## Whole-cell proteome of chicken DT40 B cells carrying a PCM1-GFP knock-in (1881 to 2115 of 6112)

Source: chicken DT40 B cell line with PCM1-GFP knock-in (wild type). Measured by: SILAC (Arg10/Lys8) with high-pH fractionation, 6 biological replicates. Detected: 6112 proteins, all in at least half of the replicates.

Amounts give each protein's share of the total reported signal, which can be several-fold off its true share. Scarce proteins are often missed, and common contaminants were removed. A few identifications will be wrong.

gene_or_accession,protein_id,protein,amount (ppm)
RER1,Q5ZHM5,Protein RER1,60
YTHDF2,A0A1D5P778,"Isoform of A0A1D5PIU0, Uncharacterized protein",60
PFDN4,F1NP43,Prefoldin subunit 4,60
ECHDC3,A0A1L1RNJ2,Uncharacterized protein,60
A0A1D5PPL9,A0A1D5PPL9,"Isoform of A0A1D5PXS4, ATP-dependent Clp protease proteolytic subunit",60
ELP3,Q5ZHS1,Elongator complex protein 3,60
SCAF4,A0A1D5PEA6,"Isoform of A0A1D5PJP4, Uncharacterized protein",60
FAM192A,E1BUS4,Uncharacterized protein,60
DDX10,Q5ZJF6,Probable ATP-dependent RNA helicase DDX10,59
DR1,Q5ZMV3,Protein Dr1,59
RBM33,E1BZE5,Uncharacterized protein,59
SMC5,Q5ZJY5,Structural maintenance of chromosomes protein 5,59
F6QYT5,F6QYT5,Uncharacterized protein,59
YY1,F1NHV6,Uncharacterized protein,59
DIP2B,A0A1D5NXF6,Uncharacterized protein,59
PPWD1,F1NAJ2,Uncharacterized protein,59
INTS1,F1P4X9,Uncharacterized protein,59
AGPS,F1P5J7,Alkylglycerone-phosphate synthase,59
APLP2,F1P0A7,"Isoform of F1P0A7, Uncharacterized protein",59
METTL16,Q5ZIA0,RNA N(6)-adenosine-methyltransferase METTL16,59
Gga.4690,A0A1D5NV85,Uncharacterized protein,59
LZIC,Q5ZKW2,Protein LZIC,59
HSD17B12,A0A1D5PPX3,Uncharacterized protein,59
ARFGAP1,F1N8K3,Uncharacterized protein,59
COX7A2,F1NWK2,"Isoform of A0A1L1RZI8, Uncharacterized protein",59
ATP6V1C1,A0A1D5PA09,V-type proton ATPase subunit C,58
PEF1,A0A1D5P4Z5,Uncharacterized protein,58
QKI,Q9YH18,KH domain-containing RNA-binding protein QKI,58
METAP2,F1P4G0,Methionine aminopeptidase 2,58
LSM14A,Q5ZL27,Uncharacterized protein,58
CNOT2,Q5ZKI3,"Isoform of A0A1D5NYC4, Uncharacterized protein",58
TXLNG,F1NI14,Taxilin gamma,58
A0A1D5PEP2,A0A1D5PEP2,Uncharacterized protein,58
P08285,P08285,Histone H1.03,58
MLEC,F1N872,Uncharacterized protein,58
RBM15,F1NRZ4,Uncharacterized protein,58
CNPY3,A0A1D5P908,Uncharacterized protein,58
RPS19BP1,Q5ZMG5,Active regulator of SIRT1,58
PDCD6,F1NHD8,Uncharacterized protein,58
ABHD12B,F1NMM5,Uncharacterized protein,58
EMB,F1NUG8,"Isoform of A0A1D5PXJ8, Uncharacterized protein",58
SYNGR2,Q5ZM48,Synaptogyrin,58
PYM1,A0A1L1RY74,Uncharacterized protein,58
ACOT9,F1NNU7,"Isoform of A0A1D5NXD1, Uncharacterized protein",58
RNASET2,E1C5F2,Uncharacterized protein,58
TERF2,Q9PU53,Telomeric repeat-binding factor 2,58
FLI1,A0A1D5PED3,Uncharacterized protein,58
COG5,A0A1D5P4X2,Uncharacterized protein,58
C8H1ORF52,A0A1D5PJF5,Uncharacterized protein,57
RSRC2,E1BSU0,"Isoform of A0A1L1RM69, Uncharacterized protein",57
PBK,F1NGQ3,Uncharacterized protein,57
TUBGCP2,Q5ZKY5,Gamma-tubulin complex component,57
TSNAX,A0A1D5PPF7,Uncharacterized protein,57
AP3S1,Q5ZJE2,"Isoform of Q5ZJE2, Uncharacterized protein",57
EMC7,E1C0R9,Uncharacterized protein,57
NUF2,Q76I90,Kinetochore protein Nuf2,57
SEC62,Q5F3A1,Translocation protein SEC62,57
A0A1D5PCE8,A0A1D5PCE8,Uncharacterized protein,57
DPY30,E1C6C4,Uncharacterized protein,57
SLC12A4,A0A1D5P2F9,Uncharacterized protein,57
IMPAD1,A0A1D5NV81,Uncharacterized protein,57
PHF6,E1C281,Uncharacterized protein,57
FAM175B,Q5F351,Uncharacterized protein,57
CHAF1B,Q5R1S9,Chromatin assembly factor 1 subunit B,57
PPP2R5E,F1NLM6,Uncharacterized protein,57
SAP30BP,E1C8Y2,Uncharacterized protein,57
ACADSB,A0A1D5P9K6,"Isoform of A0A1D5P6J0, Uncharacterized protein",57
F1NWV5,F1NWV5,Uncharacterized protein,57
MAK16,E1BX01,Uncharacterized protein,57
ASUN,F1P1V8,Integrator complex subunit 13,57
FGFR1OP,F1P288,Centrosomal protein 43,57
TAF9,E1BU14,Uncharacterized protein,57
TSSC1,F1NN26,Uncharacterized protein,57
LUZP1,R4GHN9,Uncharacterized protein,57
RPL36A,A0A1D5NZF3,"Isoform of F1NIK4, Uncharacterized protein",57
TFCP2,Q7T2U9,Transcription factor CP2,57
PTGES2,A0A1D5PVA7,Uncharacterized protein,57
LRRFIP2,A0A1D5P1C0,"Isoform of A0A1D5P8M8, Uncharacterized protein",57
MED1,E1BUI5,Uncharacterized protein,57
FKBP5,A0A1D5P953,Peptidylprolyl isomerase,56
APBB1IP,E1BZU4,"Isoform of Q5ZL23, Amyloid beta A4 precursor protein-binding family B member 1-interacting protein",56
UBA3,E1BT61,Uncharacterized protein,56
ACSL3,F1P451,Uncharacterized protein,56
DLGAP4,A0A1D5NXY7,"Isoform of A0A1D5P4F7, Uncharacterized protein",56
LRBA,A0A1D5PIU8,"Isoform of E1C6E6, Uncharacterized protein",56
ERLIN2,F1NBD0,Uncharacterized protein,56
FAM49B,A0A1D5PZ00,CYFIP related Rac1 interactor B,56
KLHDC4,A0A1D5PDN8,Uncharacterized protein,56
A0A1D5PDC7,A0A1D5PDC7,Uncharacterized protein,56
A0A1D5PP10,A0A1D5PP10,Uncharacterized protein,56
PI4KA,A0A1D5NUD3,"Isoform of A0A1D5NY86, Uncharacterized protein",56
SUGP1,A0A1D5P6Z4,Uncharacterized protein,56
UFSP2,Q5ZIF3,Ufm1-specific protease 2,56
PARN,F1NEI8,Uncharacterized protein,55
A0A1D5NTZ9,A0A1D5NTZ9,Uncharacterized protein,55
TRRAP,E1C796,Uncharacterized protein,55
GPALPP1,A0A1D5PNN0,Uncharacterized protein,55
MRPS23,E1C2E9,Uncharacterized protein,55
PHF5A,E1BV20,Uncharacterized protein,55
A0A1D5PIS4,A0A1D5PIS4,"Isoform of F1NME8, Uncharacterized protein",55
VAC14,Q5ZIW5,Protein VAC14 homolog,55
DOHH,Q5ZIP3,Deoxyhypusine hydroxylase,55
TOPBP1,A0A1D5P3M9,"Isoform of A0A1D5PT72, Uncharacterized protein",55
NDUFB1,A0A1D6UPT6,Uncharacterized protein,55
A0A1D5PJJ8,A0A1D5PJJ8,Uncharacterized protein,55
PIGT,F1P2G6,Uncharacterized protein,55
VPS37B,F1NN84,Uncharacterized protein,55
SKIC8,Q5ZJH5,Superkiller complex protein 8,55
NECAP2,F1NN78,Uncharacterized protein,54
FANCD2,A0A1D5PDG8,"Isoform of F1NP22, Uncharacterized protein",54
VIPAS39,A0A1D5NXV6,"Isoform of F1NNQ1, Uncharacterized protein",54
NSUN5,E1C5I8,Uncharacterized protein,54
SZRD1,Q5ZK25,SUZ RNA-binding domain-containing,54
BMS1,F1NH69,Uncharacterized protein,54
NHLRC2,Q5ZI67,NHL repeat-containing protein 2,54
KIF3A,F1NIP3,Kinesin-like protein,54
EMC3,E1BQV4,Uncharacterized protein,54
PBXIP1,A0A1D5P2Y6,"Isoform of A0A1D5PD82, Uncharacterized protein",54
TMOD3,Q5ZLY3,"Isoform of A0A1D5PW62, Uncharacterized protein",54
RAB11A,Q5ZJN2,Ras-related protein Rab-11A,54
TMUB1,A0A1D5PFB3,Uncharacterized protein,54
MSI2,E1C1R8,Uncharacterized protein,54
A0A1D5PWR4,A0A1D5PWR4,"Isoform of A0A1D5PQ85, Uncharacterized protein",54
DHFR,A3RKL3,"Isoform of P00378, Dihydrofolate reductase",54
LOC427439,F1NJ66,Nipped-B protein,53
A0A1D5PZZ5,A0A1D5PZZ5,Uncharacterized protein,53
GMPPA,F1NYN9,"Isoform of A0A1L1RJ98, Uncharacterized protein",53
SCAMP3,A0A1D5PCG3,Secretory carrier-associated membrane protein,53
SERPINB6,F1P1L8,Uncharacterized protein,53
MRPL17,F1NHT8,Uncharacterized protein,53
TMEM33,E1BW27,Uncharacterized protein,53
ARIH1,Q5F465,Uncharacterized protein,53
HDGFRP2,R4GK64,Uncharacterized protein,53
HPDL,E1BX51,Uncharacterized protein,53
UPRT,Q5ZIJ8,Uracil phosphoribosyltransferase homolog,53
YTHDF3,Q5ZLM1,"Isoform of A0A1D5NU17, Uncharacterized protein",53
DARS2,F1NTB0,Uncharacterized protein,53
LSM14B,A0A1D5PS81,Uncharacterized protein,53
SH3GLB1,Q5ZIR1,Endophilin-B1,53
PPME1,F1P526,Protein phosphatase methylesterase 1,53
F1P5U7,F1P5U7,Transcription initiation factor TFIID subunit,53
LAMTOR5,F1NRX4,Uncharacterized protein,53
SERHL2,F1NJK4,Uncharacterized protein,53
A0A1D5PWG4,A0A1D5PWG4,Uncharacterized protein,53
CWC15,E1C8V6,Uncharacterized protein,53
A0A1D5PW32,A0A1D5PW32,"Isoform of A0A1D5PHW1, Uncharacterized protein",53
ATP6V1G1,E1C3C6,V-type proton ATPase subunit G,53
F1NFV8,F1NFV8,Uncharacterized protein,53
RAP1B,A0A1D5P3H9,"Isoform of Q5ZHX1, Ras-related protein Rap-1b",53
CPSF2,F1NMN0,Uncharacterized protein,53
MRPL38,F1NVA9,Uncharacterized protein,53
BRD2,F1NS89,Uncharacterized protein,53
F1NK09,F1NK09,Armadillo like helical domain containing 3,53
JAK1,F1NMJ9,Tyrosine-protein kinase,53
MRPL23,F1NVZ3,Uncharacterized protein,53
LOC101747779,A0A1D5P2A4,Uncharacterized protein,52
PPP1CB,P62207,Serine/threonine-protein phosphatase PP1-beta catalytic subunit,52
USP19,A0A1D5PHP0,"Isoform of F1NES4, Uncharacterized protein",52
SGPL1,F1NMD8,Uncharacterized protein,52
PTPN2,F1NYW0,Tyrosine-protein phosphatase non-receptor type,52
ATXN3,Q9W689,Ataxin-3,52
MPHOSPH6,A0A1D5PGP6,Uncharacterized protein,52
RPRD2,A0A1D5PV83,"Isoform of A0A1D5P736, Uncharacterized protein",52
COPS8,A0A1D5P6D2,Uncharacterized protein,52
PPIL2,A0A1D5PWM7,Uncharacterized protein,52
A0A1D5PFJ0,A0A1D5PFJ0,Uncharacterized protein,52
PRMT3,F1NYG2,Uncharacterized protein,52
GBE1,A0A1D5PHJ9,Uncharacterized protein,52
ITPR1,A0A1D5PP03,"Isoform of F1NZV1, Uncharacterized protein",52
CCNB2,P29332,G2/mitotic-specific cyclin-B2,52
RNPEP,F1NS13,Uncharacterized protein,52
WDR91,Q5ZLL7,WD repeat-containing protein 91,52
ZNF609,A0A1D5PJ02,Uncharacterized protein,52
RAB3GAP2,E1BVG8,Uncharacterized protein,51
SYNGR3,Q5ZLN6,Synaptogyrin,51
CAMK2D,Q5ZKI0,Calcium/calmodulin-dependent protein kinase type II delta chain,51
GET4,Q5ZKG8,Golgi to ER traffic protein 4 homolog,51
ACSL1,Q5F420,Uncharacterized protein,51
A0A1D5PZK6,A0A1D5PZK6,Uncharacterized protein,51
RAD50,F1NEG1,Uncharacterized protein,51
EIF2B5,E1BXS9,"Isoform of A0A1D5PI21, Uncharacterized protein",51
RIDA,A0A1L1RZS5,Uncharacterized protein,51
PDPR,F1NG59,Uncharacterized protein,51
MRPL15,Q5ZKT8,Large ribosomal subunit protein uL15m,51
EIF3M,Q5ZJ64,Eukaryotic translation initiation factor 3 subunit M,51
F1P5S9,F1P5S9,Uncharacterized protein,51
ARF6,P26990,ADP-ribosylation factor 6,51
STUB1,Q5ZHY5,E3 ubiquitin-protein ligase CHIP,51
VTA1,E1BRP3,Uncharacterized protein,51
COQ3,F1NRT4,"Ubiquinone biosynthesis O-methyltransferase, mitochondrial",51
CHM,A0A1D5P9D9,"Isoform of A0A1D5PAT3, Uncharacterized protein",51
MORC3,A0A1D5NTQ9,Uncharacterized protein,51
LARS2,A0A1D5NTZ8,Uncharacterized protein,51
E1C9F9,E1C9F9,Uncharacterized protein,51
CDC40,F1NQ45,Uncharacterized protein,51
DNAJC17,A0A1D5PE14,Uncharacterized protein,51
HYPK,E1BWS9,Uncharacterized protein,51
CAND1,F1NHL2,Cullin associated and neddylation dissociated 1,51
EFHD2,A0A1D5PD25,Uncharacterized protein,51
A0A1D5PBY7,A0A1D5PBY7,NDRG family member 3,51
ACTR5,Q5ZJA4,Actin-related protein 5,51
EEFSEC,A0A1D5PXD0,Uncharacterized protein,50
DNAJC11,F1NUM7,Uncharacterized protein,50
GLYR1,Q5ZLS7,Cytokine-like nuclear factor N-PAC,50
Gga.3820,E1C9A0,Uncharacterized protein,50
LOC107048990,A0A1D5PYA2,Uncharacterized protein,50
PEPD,A0A1L1RP90,"Isoform of F1NIQ9, Uncharacterized protein",50
RNASEH2B,Q5ZK59,Uncharacterized protein,50
ACSS1,F1NLR1,Acetyl-coenzyme A synthetase,50
ARID2,A0A1D5P2P6,Uncharacterized protein,50
CAT,A0A1D5PPU9,Catalase,50
CARD11,Q5F3W0,Putative uncharacterized protein,50
CCDC43,Q5ZK95,Coiled-coil domain-containing protein 43,50
VPS25,A0A1D5NW43,Uncharacterized protein,50
ASH2L,Q5ZIL1,Uncharacterized protein,50
EXOSC8,A0A1D5PB13,"Isoform of E1BUV1, Uncharacterized protein",50
A0A1D5PZD9,A0A1D5PZD9,Uncharacterized protein,50
NCOA7,Q5ZMS4,Nuclear receptor coactivator 7,50
E1C3T2,E1C3T2,Uncharacterized protein,50
SRBD1,E1C8S3,Uncharacterized protein,49
FANCI,F1P1Z1,Uncharacterized protein,49
CHEK2,A1EAT1,"Isoform of A0A1D5PAM1, Checkpoint and tumor suppressor protein 2",49
IRF-4,Q98TX6,"Isoform of Q98TX7, Interferon regulatory factor 4 deltaE6",49
PIP4K2A,Q5F356,Phosphatidylinositol 5-phosphate 4-kinase type-2 alpha,49
PEX14,F1NB05,Uncharacterized protein,49
NDUFAF7,F1NUY0,Uncharacterized protein,49
MCRIP1,Q5ZIU1,Mapk-regulated corepressor-interacting protein 1,49
CWF19L2,F1P0F0,Uncharacterized protein,49
CSTF3,Q5F4A0,Putative uncharacterized protein,49
DOCK10,F1P1E8,Uncharacterized protein,48
SYAP1,F1NI13,Uncharacterized protein,48
NUBP1,E1C129,Cytosolic Fe-S cluster assembly factor NUBP1,48
MPP1,Q5ZJ00,55 kDa erythrocyte membrane protein,48
NDUFB9,A0A1D5PNM0,Uncharacterized protein,48
NANS,Q5ZMH8,Uncharacterized protein,48